== RGS3 (Regulator of G-protein signaling 3) in Homo sapiens [P49796] ==

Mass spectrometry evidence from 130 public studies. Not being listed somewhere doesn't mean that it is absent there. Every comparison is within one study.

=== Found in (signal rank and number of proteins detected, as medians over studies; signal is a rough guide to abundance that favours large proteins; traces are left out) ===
* renal proximal tubular epithelial cells | no. 2500 of 7500 (1 study)
* SK-BR-3 cells | no. 2300 of 5700 (2 studies, 1900 to 2600)
* renal proximal tubular epithelial cells (Homo sapiens with BK polyomavirus) | no. 2700 of 7500 (1 study)
* breast | no. 2700 of 7300 (1 study)
* iPSC-derived cortical neurons | no. 2200 of 4600 (1 study)
* AsPC-1 cells | no. 2700 of 6700 (1 study)
* HMy2.C1R cells | no. 3000 of 7700 (1 study)
* cancer cell lines | no. 2900 of 7300 (1 study)
* dermal fibroblasts | no. 3000 of 7200 (2 studies, 1200 to 4800)
* JJN-3 cells | no. 3300 of 8400 (1 study)
* neutrophils | no. 2000 of 3000 (1 study)
* urothelial cells (Homo sapiens with BK polyomavirus) | no. 3300 of 7500 (1 study)
* HFFF-TERT fibroblasts (Homo sapiens with human cytomegalovirus) | no. 3200 of 7300 (1 study)
* urothelial cells | no. 3300 of 7500 (1 study)
* T2 cells | no. 2700 of 4700 (1 study)
* midbrain organoids | no. 3200 of 6300 (1 study)
* luminal progenitor cells | no. 3100 of 5800 (1 study)
* T cells | no. 2900 of 4900 (2 studies, 2400 to 3400)
* iPSC-derived endothelial cells | no. 3400 of 6700 (1 study)
* bone marrow mesenchymal stromal cells | no. 3200 of 5800 (1 study)
* umbilical vein endothelial cells | no. 3400 of 6500 (1 study)
* cultured adipocytes | no. 3300 of 6000 (1 study)
* BT-20 cells | no. 4000 of 8100 (1 study)
* MIA PaCa-2 cells | no. 3300 of 5100 (1 study)
* T47D cells | no. 3500 of 5600 (1 study)
* mesenchymal stem cells | no. 3700 of 6300 (1 study)
* lung microvascular endothelial cells | no. 3200 of 4600 (1 study)
* peripheral blood mononuclear cells | no. 3700 of 6300 (3 studies, 2200 to 4700)
* H441 cells | no. 4200 of 7700 (2 studies)
* CD4+CCR6- T cells | no. 3400 of 5000 (1 study)
* Hs 578T cells | no. 3600 of 5500 (1 study)
* aortic endothelial cells | no. 3800 of 6100 (2 studies, 2500 to 5100)
* Jurkat cells | no. 4300 of 7700 (1 study)
* substantia nigra | no. 3500 of 5200 (1 study)
* MM.1S cells | no. 4300 of 7600 (2 studies, 4000 to 4500)
* IMR-90 cells | no. 4600 of 8800 (1 study)
* cardiac endothelial cells | no. 4500 of 8400 (1 study)
* iPSC-derived neurons | no. 4400 of 8100 (3 studies, 4000 to 4800)
* kidney tubular epithelial cells | no. 4800 of 9200 (1 study)
* dermal microvascular endothelial cells | no. 4000 of 6500 (1 study)
* HUVEC | no. 4600 of 8500 (3 studies, 3500 to 5900)
* MDA-MB-231-LM2 cells | no. 3800 of 5600 (1 study)
* LM2 cells | no. 4400 of 7400 (1 study)
* liver sinusoidal endothelial cells | no. 4200 of 6800 (1 study)
* SUM159PT cells | no. 3800 of 5600 (1 study)
* left ventricle | no. 4200 of 6700 (2 studies, 3800 to 4700)
* brain microvascular endothelial cells | no. 4200 of 6500 (2 studies, 3200 to 5200)
* HaCaT cells (Homo sapiens with Human alphaherpesvirus 1) | no. 4200 of 6600 (1 study)
* blood outgrowth endothelial cells | no. 4700 of 8300 (1 study)
* valve interstitial cells | no. 4500 of 7600 (1 study)
* endothelial colony forming cells | no. 4800 of 8300 (1 study)
* MDA-MB-468 cells | no. 4300 of 6700 (3 studies, 3500 to 7100)
* articular chondrocytes | no. 4500 of 7200 (1 study)
* OPM-2 cells | no. 4800 of 8100 (1 study)
* bone marrow mesenchymal stem cells | no. 4500 of 7100 (1 study)
* iPSC-derived cardiomyocytes | no. 4300 of 6400 (2 studies, 4200 to 4400)
* colon organoids | no. 4500 of 6800 (1 study)
* A-498 cells | no. 4700 of 7400 (1 study)
* BT-474 cells | no. 4900 of 7700 (2 studies, 3200 to 6500)
* mammary xenograft tumor (Homo sapiens with Mus musculus) | no. 5000 of 8100 (1 study)
* HaCaT cells | no. 4800 of 7500 (2 studies, 4100 to 5600)
* synovial membrane | no. 4700 of 7000 (1 study)
* SW480 cells | no. 5000 of 7800 (2 studies, 4400 to 5600)
* organotypic epidermis | no. 4600 of 6700 (1 study)
* fibroblasts (Homo sapiens with Human betaherpesvirus 5) | no. 4700 of 6900 (1 study)
* MDA-MB-231 cells | no. 4900 of 7600 (4 studies, 3800 to 6200)
* head and neck squamous cell carcinoma tumor | no. 5400 of 9200 (1 study)
* brain endothelial cells | no. 5300 of 8500 (1 study)
* fibroblasts | no. 4700 of 6800 (1 study)
* NCI-H660 cells | no. 5600 of 9500 (1 study)
* liver endothelial cells | no. 5300 of 8400 (1 study)
* cultured breast cell line | no. 4800 of 6900 (1 study)
* iPSC-derived neuronal cells | no. 5100 of 7600 (1 study)
* osteosarcoma cells | no. 4900 of 7100 (1 study)
* lung endothelial cells | no. 5400 of 8500 (1 study)
* kidney endothelial cells | no. 5400 of 8500 (1 study)
* U-87 MG cells | no. 5200 of 7900 (2 studies, 5100 to 5300)
* Calu-3 cells (Homo sapiens with Severe acute respiratory syndrome coronavirus 2) | no. 5100 of 7500 (2 studies, 5000 to 5300)
* MD55A3 cells | no. 5200 of 7700 (1 study)
* HCT116 cells | no. 5500 of 8400 (2 studies, 3400 to 7500)
* iPSC-derived neural cells | no. 5600 of 8300 (1 study)
* OCI-Ly1 cells | no. 5500 of 7900 (1 study)
* HT-1080 cells | no. 5800 of 8900 (1 study)
* LNCaP cells | no. 5800 of 8800 (1 study)
* SK-MEL-28 cells | no. 6500 of 11000 (1 study)
* LP-1 cells | no. 5700 of 8100 (1 study)
* NCI-H929 cells | no. 5800 of 8500 (1 study)
* lymphoma cell lines | no. 6000 of 9100 (1 study)
* LS180 cells | no. 7200 of 11000 (1 study)

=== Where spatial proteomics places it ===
* nucleus | NCI-H727 cells, SGBS preadipocytes
* cytosol | NCI-H2009 cells

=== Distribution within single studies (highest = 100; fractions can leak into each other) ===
* prostate cancer cell lines 100, thyroid cancer cells 79, soft tissue cancer cell lines 67, kidney cancer cell lines 65, down to urinary tract cancer cells 27
* SK-BR-3 cells 100, HCC70 cells 85, HCC1954 cells 83, HCC1937 cells 69, down to BT-549 cells 51
* HCC38 cells 100, BT-20 cells 85, T47D cells 69, HCC1143 cells 65, down to MDA-MB-157 cells 37
* MDA-MB-453 cells 100, HCC1937 cells 39, MDA-MB-468 cells 29, BT-549 cells 26, down to SUM185PE cells 18
* TALL-104 cells 100, CCRF-SB cells 65, MOLT-16 cells 29, COG-LL-356h cells 29, down to Kasumi-2 cells 5
* AsPC-1 cells 100, SW1990 cells 18, Panc 10.05 cells 5, HPAC cells 1, down to PANC-1 cells 1

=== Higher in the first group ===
* vemurafenib (24 h) vs untreated [human A375 melanoma cells]: 1.9× (n=3)
* TGS1 knockdown vs control shRNA [human acute myeloid leukaemia cells]: 2.2× (n=3)
* triple-negative breast tumor vs matched adjacent non-tumor tissue [surgically resected breast tissue from patients with triple-negative breast cancer]: 1.7× (n=9)
* differentiated cells vs stem cells [differentiated epithelial cells of human colon organoids grown in vitro vs stem cells of human colon organoids grown in vitro]: 2.2× (n=3)
* 1% O2 vs 20% O2 for 7 days [primary human coronary artery endothelial cells cultured for 7 days]: 1.5× (n=5)
* doxycycline-induced EWSR1-ERG knockdown vs untreated [human EW-3 Ewing sarcoma cells with doxycycline-inducible EWSR1-ERG shRNA]: 1.6× (n=3)
* indisulam (24 h) vs DMSO [human HCT116 cells]: 1.7× (n=6)
* MG132 (from 2 h after infection) vs no MG132, in vaccinia virus infection at 12 h [human HFFF-TERT fibroblasts]: 1.5× (n=3)
* serum starvation (0.01% FBS, 1 day) vs complete medium [proliferative early-passage human IMR90 lung fibroblasts]: 1.7× (n=3)
* hydrogen peroxide (2 h, lysed 24 h later) vs untreated [proliferative early-passage human IMR90 lung fibroblasts]: 2× (n=3)
* 8 uM Bortezomib (4 h) vs untreated, proliferative cells [human IMR90 lung fibroblasts]: 1.9× (n=4)
* 8 uM Bortezomib (4 h) vs untreated, senescent cells [human IMR90 lung fibroblasts]: 2.2× (n=4)
* day 7 of neuronal induction vs undifferentiated iPSCs [human iPSC-derived cells carrying doxycycline-inducible NGN2, cultured feeder-free]: quantified only in Day 7 neurons (n=3)
* day 14 of neuronal induction vs undifferentiated iPSCs [human iPSC-derived cells carrying doxycycline-inducible NGN2, cultured feeder-free]: quantified only in Day 14 neurons (n=3)
* day 3 of neuronal differentiation vs undifferentiated iPSCs [human KOLF2.1J iPSCs differentiated into neurons in culture]: 1.9× (n=5)
* day 10 of neuronal differentiation vs undifferentiated iPSCs [human KOLF2.1J iPSCs differentiated into neurons in culture]: 2.1× (n=5)
* day 14 of neuronal differentiation vs undifferentiated iPSCs [human KOLF2.1J iPSCs differentiated into neurons in culture]: 2.4× (n=5)
* day 21 of neuronal differentiation vs undifferentiated iPSCs [human KOLF2.1J iPSCs differentiated into neurons in culture]: 2.6× (n=5)
* day 28 of neuronal differentiation vs undifferentiated iPSCs [human KOLF2.1J iPSCs differentiated into neurons in culture]: 5.7× (n=5)
* day 7 of differentiation vs day 0 iPSCs [human Ff-I01 iPSCs differentiated into hepatocyte-like cells in 2D culture]: 2.1× (n=3)
* day 11 of differentiation vs day 0 iPSCs [human Ff-I01 iPSCs differentiated into hepatocyte-like cells in 2D culture]: 2.1× (n=3)
* day 13 of differentiation vs day 0 iPSCs [human Ff-I01 iPSCs differentiated into hepatocyte-like cells in 2D culture]: 14× (n=3)
* day 17 of differentiation vs day 0 iPSCs [human Ff-I01 iPSCs differentiated into hepatocyte-like cells in 2D culture]: 39× (n=2)
* day 21 of differentiation vs day 0 iPSCs [human Ff-I01 iPSCs differentiated into hepatocyte-like cells in 2D culture]: 24× (n=3)
* activation for 18 h vs unstimulated [human Jurkat T cells]: 2.5× (n=3)
* compound T (48 h) vs DMSO [human LNCaP cells]: 3.1× (n=3)
* long-term estrogen-deprived (LTED) vs parental, both serum-starved and unstimulated [human MCF7 breast cancer cells]: 1.6× (n=3)
* tamoxifen-resistant (TAMR) cells with 4-hydroxytamoxifen vs parental cells in normal medium [human MCF7 breast cancer cells]: 1.6× (n=3)
* doxycycline-induced EWSR1-FLI1 knockdown vs untreated [human RD-ES Ewing sarcoma cells with doxycycline-inducible EWSR1-FLI1 shRNA]: 1.7× (n=3)
* day 18 vs day 0 of neuronal induction, 2D culture [human ReNcell neural stem cells differentiated into neurons]: 1.3× (n=2)
* enlarged cells vs contact-inhibited cells, both in palbociclib for 6 days [human RPE1 cells arrested in G1 with palbociclib]: 1.4× (n=3)
* CTCF degradation by IAA (48 h) vs untreated [human SEM B-cell acute lymphoblastic leukemia cells carrying an auxin-inducible degron on CTCF]: 1.6× (n=3)
* 10 µM TBBPA vs DMSO (4 days) [in vitro differentiated human SGBS adipocytes]: 2.3× (n=4)
* 10 µM TCBPA vs DMSO (4 days) [in vitro differentiated human SGBS adipocytes]: 2× (n=4)
* 10 µM TBBPA vs DMSO (8 days) [in vitro differentiated human SGBS adipocytes]: 2.7× (n=4)
* 10 µM TCBPA vs DMSO (8 days) [in vitro differentiated human SGBS adipocytes]: 2.7× (n=4)
* 40 nM bis-HTE-dd-cGAMP for 18 h vs untreated [human THP-1 monocytic cells]: 2.3× (n=4)
* temozolomide for 6 days vs untreated [human U251 glioblastoma cells under continuous temozolomide treatment]: 3.1× (n=5)

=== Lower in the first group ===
* 22Rv1 prostate cancer cells vs benign RWPE-1 cells, both in MEM [human 22Rv1 prostate cancer cells vs human RWPE-1 benign prostate epithelial cells]: quantified only in RWPE-1 MEM (n=3)
* cisplatin vs dimethylformamide vehicle [human A549 lung carcinoma cells]: 2.4× (n=5)
* covalent PIN1 inhibitor CL41 vs DMSO [cultured human cells]: 1.3× (n=2)
* Torin vs DMSO [cultured human cells (FamC set)]: 1.4× (n=4)
* Sendai virus infection vs uninfected [subcellular fractions of human fibroblast cells]: 1.5× (n=3)
* doxycycline-induced SPG7 E409Q vs uninduced (DMSO) [human HEK cells with inducible His-tagged SPG7]: 2.2× (n=5)
* iPSC 201B7 vs parental dermal fibroblasts [human induced pluripotent stem cells 201B7 vs human dermal fibroblasts HDF1388 in culture]: quantified only in Fibroblasts (n=3)
* squamous cell carcinoma vs adenocarcinoma [early-stage non-small cell lung cancer tumours]: 1.3× (n=32)
* TGF-β1 (10 days) vs untreated [human MCF10A cells]: 1.4× (n=2)
* co-culture with neural progenitor cells vs spheroids alone [human MCF-7 breast cancer cells FACS-sorted from 3D spheroids]: 1.8× (n=4)
* WEHI-092 (10 µM, 24 h) vs DMSO [human MDA-MB-231 breast cancer cells]: 1.5× (n=5)
* WEHI-092 (24 h) vs DMSO [human MDA-MB-231 breast cancer cells]: 1.5× (n=5)
* IFN-γ (24 h) vs no IFN-γ, both with PTP4A1 siRNA [human NCI-H1944 lung adenocarcinoma cells]: 1.4× (n=3)
* IFN-γ (48 h) vs no IFN-γ, both with PTP4A1 siRNA [human NCI-H1944 lung adenocarcinoma cells]: 1.5× (n=3)
* 5 uM brequinar (24 h) vs DMSO [human PaTu-8988T pancreatic cancer cells]: 1.5× (n=3)
* PC3 prostate cancer cells vs benign RWPE-1 cells, both in MEM [human PC3 prostate cancer cells vs human RWPE-1 benign prostate epithelial cells]: quantified only in RWPE-1 MEM (n=3)
* 500 nM decitabine vs untreated [human SKOV3-IP1 ovarian cancer cells]: quantified only in control (n=3)
* hypoxia vs normoxia, both at pH 6.4 [human SW1222 colorectal cancer cells]: 1.7× (n=3)
* MVA infection (12 h) vs mock-infected (12 h) [PMA-differentiated human THP-1 macrophages]: 2.1× (n=2)
* MVA infection with cytosine arabinoside (12 h) vs mock-infected (12 h) [PMA-differentiated human THP-1 macrophages]: 2.2× (n=2)
* heat-inactivated MVA (12 h) vs mock-infected (12 h) [PMA-differentiated human THP-1 macrophages]: 1.4× (n=2)
* 1 mM glyoxal (48 h) vs untreated [primary human umbilical vein endothelial cells (HUVEC)]: 1.6× (n=4)
* TBXT-inhibiting DARPin D4 vs control DARPin E3_5, both with non-targeting sgRNA [human UM-Chor1 chordoma cells expressing Cas9]: 2.4× (n=3)
* TBXT-inhibiting DARPin D4 vs control DARPin E3_5, both with IGFBP3 knockout [human UM-Chor1 chordoma cells expressing Cas9]: 2× (n=3)

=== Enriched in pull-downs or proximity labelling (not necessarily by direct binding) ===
* 3D spheres enriched for cancer stem cells vs adherent 2D culture [primary high-grade serous ovarian cancer cells derived from patient ascites and cultured ex vivo]: 4.1× (n=10)

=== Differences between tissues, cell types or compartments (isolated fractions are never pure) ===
* nucleus vs cytosol, resting cells [Homo sapiens CD4+ T cells]: 5.5× lower (n=3)
* membrane/organelle fraction vs cytosol, resting cells [Homo sapiens CD4+ T cells]: 3.5× lower (n=3)

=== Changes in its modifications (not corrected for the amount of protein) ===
* S1007 phosphorylation (P49796): 30 min anti-IgM stimulation vs unstimulated, both with DMSO solvent [human BL-2 Burkitt lymphoma cells]: 1.8× higher (n=2)
* S1044 phosphorylation (P49796): prostaglandin E2 vs untreated [human primary CD8+ T cells]: 2.5× lower (n=5)
* S1044 phosphorylation (P49796): 10% serum (10 min) vs untreated [human HaCaT cells]: 4.6× lower (n=4)
* S1044 phosphorylation (P49796): brigatinib (2.5 µM, 24 h) vs untreated [human OVCAR-8 ovarian cancer cells]: 1.4× lower (n=3)
* S1044 phosphorylation (P49796): kinase-dead DYRK1A(K188R)-SFB vs wild-type DYRK1A-SFB overexpression [human RPE-1 retinal pigment epithelial cells]: 1.3× lower (n=4)
* S401 phosphorylation (P49796): 10% serum (10 min) vs untreated [human DLD-1 cells]: 1.7× lower (n=4)
* S674 phosphorylation (P49796): cisplatin for 24 h vs untreated, V5 control cells [human OVCAR5 ovarian cancer cells]: quantified only in V5 untreated (n=4)
* S752 phosphorylation (P49796): MRTX1257 (72 h) vs DMSO [human NCI-H358 lung cancer cells]: 1.4× lower (n=4)
* S806 phosphorylation (P49796): activation for 18 h vs unstimulated [human Jurkat T cells]: 4.4× higher (n=3)
* S806 phosphorylation (P49796): 10% serum (10 min) vs untreated [human ML-1 cells]: 380× higher (n=4)
* S806 phosphorylation (P49796): cisplatin for 24 h vs untreated, V5 control cells [human OVCAR5 ovarian cancer cells]: 3.1× lower (n=4)
* S806 phosphorylation (P49796): copanlisib (24 h) vs vehicle control (24 h) [human pancreatic ductal adenocarcinoma cells]: 1.8× lower (n=3)
* S806 phosphorylation (P49796): copanlisib plus subasumstat (24 h) vs vehicle control (24 h) [human pancreatic ductal adenocarcinoma cells]: 1.6× lower (n=3)
* S806 phosphorylation (P49796): DYRK1B-SFB overexpression (doxycycline, 36 h) vs DYRK1B control line [human RPE1 epithelial cells]: 1.9× lower (n=2)
* S806 phosphorylation (P49796): kinase-dead DYRK1A(K188R)-SFB vs wild-type DYRK1A-SFB overexpression [human RPE-1 retinal pigment epithelial cells]: 2.5× higher (n=4)
* S806 phosphorylation (P49796): 10 µM L41 (72 h) vs untreated [human U251 glioblastoma cells]: 1.7× lower (n=4)
* S917 phosphorylation (P49796): prostaglandin E2 vs untreated [human primary CD8+ T cells]: 9.1× higher (n=5)
* S936 phosphorylation (P49796): 30 min anti-IgM stimulation vs unstimulated, both with DMSO solvent [human BL-2 Burkitt lymphoma cells]: 2.4× higher (n=2)
* S943 phosphorylation (P49796): activation for 18 h vs unstimulated [human Jurkat T cells]: 4.5× higher (n=3)
* S943 phosphorylation (P49796): DYRK1A(WT)-SFB overexpression vs parental [human RPE-1 retinal pigment epithelial cells]: 1.3× higher (n=4)
* S943 phosphorylation (P49796): MRTX1257 (72 h) vs DMSO [human SW837 colorectal cancer cells]: 1.4× higher (n=4)
* S946 phosphorylation (P49796): 10% serum (10 min) vs untreated [human ML-1 cells]: 1.7× lower (n=4)
* S946 phosphorylation (P49796): 2 µM rosiglitazone vs solvent control [differentiated human SGBS adipocytes at day 12]: quantified only in solvent (n=4)
* S992 phosphorylation (P49796): 10% serum (10 min) vs untreated [human ML-1 cells]: 6.2× lower (n=4)
* T808 phosphorylation (P49796): 10% serum (10 min) vs untreated [human BT-474 cells]: 190× higher (n=4)